# I79_009411 (KDEL motif-containing protein 2) in Cricetulus griseus

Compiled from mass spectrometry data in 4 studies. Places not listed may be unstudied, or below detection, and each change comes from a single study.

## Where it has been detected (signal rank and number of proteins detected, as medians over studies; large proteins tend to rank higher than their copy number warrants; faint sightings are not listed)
- CHO-K1GS cells; rank 700 of 4700 (1 study)
- CHO-K1 cells; rank 2100 of 4400 (3 studies, 1400 to 3000)

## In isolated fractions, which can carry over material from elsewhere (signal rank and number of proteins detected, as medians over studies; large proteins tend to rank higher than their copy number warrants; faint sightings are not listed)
- CHO cells, subcellular fractions pooled; rank 1400 of 4600 (1 study)